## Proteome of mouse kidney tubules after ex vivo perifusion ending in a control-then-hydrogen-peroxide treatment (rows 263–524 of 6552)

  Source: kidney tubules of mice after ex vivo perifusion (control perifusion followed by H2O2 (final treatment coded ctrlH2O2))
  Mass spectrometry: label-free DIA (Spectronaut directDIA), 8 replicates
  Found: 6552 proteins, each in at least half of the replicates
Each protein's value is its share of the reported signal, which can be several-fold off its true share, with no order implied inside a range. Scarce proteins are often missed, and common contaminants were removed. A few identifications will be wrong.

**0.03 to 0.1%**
symbol	protein id	name
Abat	P61922	4-aminobutyrate aminotransferase, mitochondrial
Abhd11	Q8K4F5	sn-1-specific diacylglycerol lipase ABHD11
Acad11	Q80XL6	Acyl-CoA dehydrogenase family member 11
Acad12	D3Z7X0	Acyl-Coenzyme A dehydrogenase family, member 12
Acad8	Q9D7B6	Isobutyryl-CoA dehydrogenase, mitochondrial
Acadsb	Q9DBL1	Short/branched chain specific acyl-CoA dehydrogenase, mitochondrial
Acot13	Q9CQR4	Acyl-coenzyme A thioesterase 13
Acot2	Q9QYR9	Acyl-coenzyme A thioesterase 2, mitochondrial
Acox1	Q9R0H0	Peroxisomal acyl-coenzyme A oxidase 1
Acox3	Q9EPL9	Peroxisomal acyl-coenzyme A oxidase 3
Acsm3	Q3UNX5	Acyl-coenzyme A synthetase ACSM3, mitochondrial
Acss1	Q99NB1	Acetyl-coenzyme A synthetase 2-like, mitochondrial
Actn4	P57780	Alpha-actinin-4
Adh1	P00329	Alcohol dehydrogenase 1
Adh5	P28474	Alcohol dehydrogenase class-3
Agxt2	Q3UEG6	Alanine--glyoxylate aminotransferase 2, mitochondrial
Ahcy	P50247	Adenosylhomocysteinase
Aifm1	Q9Z0X1	Apoptosis-inducing factor 1, mitochondrial
Ak3	Q9WTP7	GTP:AMP phosphotransferase AK3, mitochondrial
Akr1b1	P45376	Aldo-keto reductase family 1 member B1
Aldh5a1	Q8BWF0	Succinate-semialdehyde dehydrogenase, mitochondrial
Aldh7a1	Q9DBF1	Alpha-aminoadipic semialdehyde dehydrogenase
Ap2a2	P17427	AP-2 complex subunit alpha-2
Arf4	P61750	ADP-ribosylation factor 4
Arpc2	Q9CVB6	Actin-related protein 2/3 complex subunit 2
Arpc3	Q9JM76	Actin-related protein 2/3 complex subunit 3
Atox1	O08997	Copper transport protein ATOX1
Atp1b1	P14094	Sodium/potassium-transporting ATPase subunit beta-1
Atp5mg	Q9CPQ8	ATP synthase F(0) complex subunit g, mitochondrial
Atp5mj	P56379	ATP synthase F(0) complex subunit j, mitochondrial
Atp5mk	Q78IK2	ATP synthase F(0) complex subunit k, mitochondrial
Atp6v0a4	Q920R6	V-type proton ATPase 116 kDa subunit a 4
Atp6v1b1	Q91YH6	V-type proton ATPase subunit B, kidney isoform
Atp6v1b2	P62814	V-type proton ATPase subunit B, brain isoform
Atp6v1c1	Q9Z1G3	V-type proton ATPase subunit C 1
Atp6v1d	P57746	V-type proton ATPase subunit D
Atp6v1g1	Q9CR51	V-type proton ATPase subunit G 1
Atp6v1h	Q8BVE3	V-type proton ATPase subunit H
Bcat2	O35855	Branched-chain-amino-acid aminotransferase, mitochondrial
Bdh2	Q8JZV9	Dehydrogenase/reductase SDR family member 6
Bphl	Q8R164	Serine hydrolase BPHL
Ca12	Q8CI85	Carbonic anhydrase 12
Ca14	Q9WVT6	Carbonic anhydrase 14
Calm1/Calm2/Calm3	P0DP26	Calmodulin-1
Calr	P14211	Calreticulin
Cand1	Q6ZQ38	Cullin-associated NEDD8-dissociated protein 1
Cbr1	P48758	Carbonyl reductase [NADPH] 1
Cbx6	Q9DBY5	Chromobox protein homolog 6
Cct3	P80318	T-complex protein 1 subunit gamma
Cisd1	Q91WS0	CDGSH iron-sulfur domain-containing protein 1
Ckmt1	P30275	Creatine kinase U-type, mitochondrial
Clic1	Q9Z1Q5	Chloride intracellular channel protein 1
Clic4	Q9QYB1	Chloride intracellular channel protein 4
Clta	O08585	Clathrin light chain A
Cltb	Q6IRU5	Clathrin light chain B
Cltc	Q68FD5	Clathrin heavy chain 1
Cndp2	Q9D1A2	Cytosolic non-specific dipeptidase
Coasy	Q9DBL7	Bifunctional coenzyme A synthase
Cryl1	Q99KP3	Lambda-crystallin homolog
Cryz	P47199	Quinone oxidoreductase
Cryzl2	Q3UNZ8	Quinone oxidoreductase-like protein 2
Cs	Q9CZU6	Citrate synthase, mitochondrial
Ctsd	P18242	Cathepsin D
Cubn	Q9JLB4	Cubilin
Dab2	P98078	Disabled homolog 2
Dao	P18894	D-amino-acid oxidase
Dcxr	Q91X52	L-xylulose reductase
Ddah1	Q9CWS0	N(G),N(G)-dimethylarginine dimethylaminohydrolase 1
Dglucy	Q8BH86	D-glutamate cyclase, mitochondrial
Ech1	O35459	Delta(3,5)-Delta(2,4)-dienoyl-CoA isomerase, mitochondrial
Eno1	P17182	Alpha-enolase
Enpep	P16406	Glutamyl aminopeptidase
Ephx2	P34914	Bifunctional epoxide hydrolase 2
Esd	Q9R0P3	S-formylglutathione hydrolase
Exoc7	O35250	Exocyst complex component 7
Fabp3	P11404	Fatty acid-binding protein, heart
Fahd1	Q8R0F8	Oxaloacetate tautomerase FAHD1, mitochondrial
Fahd2a	Q3TC72	Oxaloacetate tautomerase Fahd2a, mitochondrial
Fam151a	Q8QZW3	Protein FAM151A
Fbp1	Q9QXD6	Fructose-1,6-bisphosphatase 1
Fdx1	P46656	Adrenodoxin, mitochondrial
Flnb	Q80X90	Filamin-B
Fmnl2	A2APV2	Formin-like protein 2
Gabarapl2	P60521	Gamma-aminobutyric acid receptor-associated protein-like 2
Ganab	Q8BHN3	Neutral alpha-glucosidase AB
Gatm	Q9D964	Glycine amidinotransferase, mitochondrial
Gcdh	Q60759	Glutaryl-CoA dehydrogenase, mitochondrial
Gldc	Q91W43	Glycine dehydrogenase (decarboxylating), mitochondrial
Gls	D3Z7P3	Glutaminase kidney isoform, mitochondrial
Gng12	Q9DAS9	Guanine nucleotide-binding protein G(I)/G(S)/G(O) subunit gamma-12
Got1	P05201	Aspartate aminotransferase, cytoplasmic
Gpd1l	Q3ULJ0	Glycerol-3-phosphate dehydrogenase 1-like protein
Grpel1	Q99LP6	GrpE protein homolog 1, mitochondrial
Gsn	P13020	Gelsolin
Gsta2	P10648	Glutathione S-transferase A2
Gsta3	P30115	Glutathione S-transferase A3
Gsta5	E9Q6L7	Glutathione S-transferase
H1-2	P15864	Histone H1.2
H2az1/H2az2	P0C0S6	Histone H2A.Z
Hagh	Q99KB8	Hydroxyacylglutathione hydrolase, mitochondrial
Heatr1	G3X9B1	HEAT repeat-containing protein 1
Hgd	O09173	Homogentisate 1,2-dioxygenase
Hint1	P70349	Adenosine 5'-monophosphoramidase HINT1
Hk1	P17710	Hexokinase-1
Hmgcl	P38060	Hydroxymethylglutaryl-CoA lyase, mitochondrial
Hnrnpa2b1	O88569	Heterogeneous nuclear ribonucleoproteins A2/B1
Hnrnpu	Q8VEK3	Heterogeneous nuclear ribonucleoprotein U
Hsd11b2	P51661	11-beta-hydroxysteroid dehydrogenase type 2
Hsd17b11	Q9EQ06	Estradiol 17-beta-dehydrogenase 11
Hsd17b8	P50171	(3R)-3-hydroxyacyl-CoA dehydrogenase
Hsdl2	Q2TPA8	Hydroxysteroid dehydrogenase-like protein 2
Hsp90aa1	P07901	Heat shock protein HSP 90-alpha
Hykk	Q5U5V2	Hydroxylysine kinase
Hyou1	Q9JKR6	Hypoxia up-regulated protein 1
Idh3b	Q91VA7	Isocitrate dehydrogenase
Inmt	P40936	Indolethylamine N-methyltransferase
Itgb1	P09055	Integrin beta-1
Krt19	P19001	Keratin, type I cytoskeletal 19
Kynu	Q9CXF0	Kynureninase
Lamc1	P02468	Laminin subunit gamma-1
Lamp2	P17047	Lysosome-associated membrane glycoprotein 2
Lap3	Q9CPY7	Cytosol aminopeptidase
Lasp1	Q61792	LIM and SH3 domain protein 1
Lmna	P48678	Prelamin-A/C
Lmnb1	P14733	Lamin-B1
Lrpap1	P55302	Alpha-2-macroglobulin receptor-associated protein
Lrpprc	Q6PB66	Leucine-rich PPR motif-containing protein, mitochondrial
Lypla1	P97823	Acyl-protein thioesterase 1
Lyz2	P08905	Lysozyme C-2
Macroh2a1	Q9QZQ8	Core histone macro-H2A.1
Mapt	P10637	Microtubule-associated protein tau
Me1	P06801	NADP-dependent malic enzyme
Mettl26	Q9DCS2	Methyltransferase-like 26
Miox	Q9QXN5	Inositol oxygenase
Mpc2	Q9D023	Mitochondrial pyruvate carrier 2
Msra	Q9D6Y7	Mitochondrial peptide methionine sulfoxide reductase
Mup1	P11588	Major urinary protein 1
Myh10	Q61879	Myosin-10
Myh9	Q8VDD5	Myosin-9
Myo6	Q64331	Unconventional myosin-VI
Nat8f7	E0CYR6	N-acetyltransferase family 8 member 7
Ndufa2	Q9CQ75	NADH dehydrogenase [ubiquinone] 1 alpha subcomplex subunit 2
Ndufa3	Q9CQ91	NADH dehydrogenase [ubiquinone] 1 alpha subcomplex subunit 3
Ndufb10	Q9DCS9	NADH dehydrogenase [ubiquinone] 1 beta subcomplex subunit 10
Ndufb4	Q9CQC7	NADH dehydrogenase [ubiquinone] 1 beta subcomplex subunit 4
Ndufs5	Q99LY9	NADH dehydrogenase [ubiquinone] iron-sulfur protein 5
Ndufs7	Q9DC70	NADH dehydrogenase [ubiquinone] iron-sulfur protein 7, mitochondrial
Ndufs8	Q8K3J1	NADH dehydrogenase [ubiquinone] iron-sulfur protein 8, mitochondrial
Ndufv3	Q8BK30	NADH dehydrogenase [ubiquinone] flavoprotein 3, mitochondrial
Nnt	Q61941	NAD(P) transhydrogenase, mitochondrial
Npm1	Q61937	Nucleophosmin
Nucb1	Q02819	Nucleobindin-1
Oat	P29758	Ornithine aminotransferase, mitochondrial
Opa1	P58281	Dynamin-like GTPase OPA1, mitochondrial
Pcbd1	P61458	Pterin-4-alpha-carbinolamine dehydratase
Pccb	Q99MN9	Propionyl-CoA carboxylase beta chain, mitochondrial
Pck1	Q9Z2V4	Phosphoenolpyruvate carboxykinase, cytosolic [GTP]
Pdhx	Q8BKZ9	Pyruvate dehydrogenase protein X component, mitochondrial
Pdia6	Q922R8	Protein disulfide-isomerase A6
Pdzk1ip1	Q9CQH0	PDZK1-interacting protein 1
Pgam1	Q9DBJ1	Phosphoglycerate mutase 1
Pgk1	P09411	Phosphoglycerate kinase 1
Picalm	Q7M6Y3	Phosphatidylinositol-binding clathrin assembly protein
Pls3	Q99K51	Plastin-3
Por	P37040	NADPH--cytochrome P450 reductase
Ppa2	Q91VM9	Inorganic pyrophosphatase 2, mitochondrial
Ppib	P24369	Peptidyl-prolyl cis-trans isomerase B
Prdx2	Q61171	Peroxiredoxin-2
Prdx6	O08709	Peroxiredoxin-6
Prkcsh	O08795	Glucosidase 2 subunit beta
Prodh	Q9WU79	Proline dehydrogenase 1, mitochondrial
Psap	Q61207	Prosaposin
Ptbp3	Q8BHD7	Polypyrimidine tract-binding protein 3
Pter	Q60866	N-acetyltaurine hydrolase
Q91V76	Q91V76	Ester hydrolase C11orf54 homolog
Rab10	P61027	Ras-related protein Rab-10
Rab5b	P61021	Ras-related protein Rab-5B
Rab5c	P35278	Ras-related protein Rab-5C
Rab7a	P51150	Ras-related protein Rab-7a
Rabl3	Q9D4V7	Rab-like protein 3
Rac1	P63001	Ras-related C3 botulinum toxin substrate 1
Ran	P62827	GTP-binding nuclear protein Ran
Rap1a	P62835	Ras-related protein Rap-1A
Rhoa	Q9QUI0	Transforming protein RhoA
Rpl10	Q6ZWV3	Large ribosomal subunit protein uL16
Rpl13	P47963	Large ribosomal subunit protein eL13
Rpl15	Q9CZM2	Large ribosomal subunit protein eL15
Rpl17	Q9CPR4	Large ribosomal subunit protein uL22
Rpl18	P35980	Large ribosomal subunit protein eL18
Rpl19	P84099	Large ribosomal subunit protein eL19
Rpl22	P67984	Large ribosomal subunit protein eL22
Rpl23	P62830	Large ribosomal subunit protein uL14
Rpl27a	P14115	Large ribosomal subunit protein uL15
Rpl28	P41105	Large ribosomal subunit protein eL28
Rpl3	P27659	Large ribosomal subunit protein uL3
Rpl31	P62900	Large ribosomal subunit protein eL31
Rpl35a	O55142	Large ribosomal subunit protein eL33
Rpl4	Q9D8E6	Large ribosomal subunit protein uL4
Rpl7	P14148	Large ribosomal subunit protein uL30
Rplp2	P99027	Large ribosomal subunit protein P2
Rpn1	Q91YQ5	Dolichyl-diphosphooligosaccharide--protein glycosyltransferase subunit 1
Rps11	P62281	Small ribosomal subunit protein uS17
Rps15a	P62245	Small ribosomal subunit protein uS8
Rps16	P14131	Small ribosomal subunit protein uS9
Rps18	P62270	Small ribosomal subunit protein uS13
Rps19	Q9CZX8	Small ribosomal subunit protein eS19
Rps3	P62908	Small ribosomal subunit protein uS3
Rps7	P62082	Small ribosomal subunit protein eS7
Rpsa	P14206	Small ribosomal subunit protein uS2
Samm50	Q8BGH2	Sorting and assembly machinery component 50 homolog
Scp2	P32020	Sterol carrier protein 2
Sec61b	Q9CQS8	Protein transport protein Sec61 subunit beta
Sfpq	Q8VIJ6	Splicing factor, proline- and glutamine-rich
Slc22a8	O88909	Organic anion transporter 3
Slc25a1	Q8JZU2	Tricarboxylate transport protein, mitochondrial
Slc25a12	Q8BH59	Electrogenic aspartate/glutamate antiporter SLC25A12, mitochondrial
Slc25a15	Q9WVD5	Mitochondrial ornithine transporter 1
Slc25a20	Q9Z2Z6	Mitochondrial carnitine/acylcarnitine carrier protein
Slc25a21	Q8BZ09	Mitochondrial 2-oxodicarboxylate carrier
Slc47a1	Q8K0H1	Multidrug and toxin extrusion protein 1
Slc6a19	Q9D687	Sodium-dependent neutral amino acid transporter B(0)AT1
Sptan1	P16546	Spectrin alpha chain, non-erythrocytic 1
Sqor	Q9R112	Sulfide:quinone oxidoreductase, mitochondrial
Sri	Q6P069	Sorcin
Srsf3	P84104	Serine/arginine-rich splicing factor 3
Suclg1	Q9WUM5	Succinate--CoA ligase [ADP/GDP-forming] subunit alpha, mitochondrial
Sugct	Q7TNE1	Succinyl-CoA:glutarate CoA-transferase
Sult1d1	Q3UZZ6	Sulfotransferase 1 family member D1
Susd2	Q9DBX3	Sushi domain-containing protein 2
Tagln2	Q9WVA4	Transgelin-2
Tecr	Q9CY27	Very-long-chain enoyl-CoA reductase
Tfam	P40630	Transcription factor A, mitochondrial
Tgm2	P21981	Protein-glutamine gamma-glutamyltransferase 2
Timm44	O35857	Mitochondrial import inner membrane translocase subunit TIM44
Timm9	Q9WV98	Mitochondrial import inner membrane translocase subunit Tim9
Tns1	E9Q0S6	Tensin-1
Tnxb	A0A5F8MPH8	Tenascin XB
Tpi1	P17751	Triosephosphate isomerase
Tpm3-rs7	D3Z2H9	Tropomyosin 3, related sequence 7
Tpp1	O89023	Tripeptidyl-peptidase 1
Trap1	Q9CQN1	Heat shock protein 75 kDa, mitochondrial
Tuba4a	P68368	Tubulin alpha-4A chain
Tubb5	P99024	Tubulin beta-5 chain
Txn	P10639	Thioredoxin
Txndc17	Q9CQM5	Thioredoxin domain-containing protein 17
Ugt1a2	P70691	UDP-glucuronosyltransferase 1-2
Ugt3a2	Q8JZZ0	UDP-glucuronosyltransferase 3A2
Vcl	Q64727	Vinculin
Vcp	Q01853	Transitional endoplasmic reticulum ATPase
Vdac2	Q60930	Non-selective voltage-gated ion channel VDAC2
Vim	P20152	Vimentin
Vwa8	Q8CC88	von Willebrand factor A domain-containing protein 8
Wdr1	O88342	WD repeat-containing protein 1
Ywhab	Q9CQV8	14-3-3 protein beta/alpha
Ywhaq	P68254	14-3-3 protein theta

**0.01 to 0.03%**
symbol	protein id	name
Capzb	P47757	F-actin-capping protein subunit beta
Dync1h1	Q9JHU4	Cytoplasmic dynein 1 heavy chain 1
Mmut	P16332	Methylmalonyl-CoA mutase, mitochondrial
Pdcd11	Q6NS46	Protein RRP5 homolog
Pfn1	P62962	Profilin-1
Rps8	P62242	Small ribosomal subunit protein eS8
Slc25a42	Q8R0Y8	Mitochondrial coenzyme A transporter SLC25A42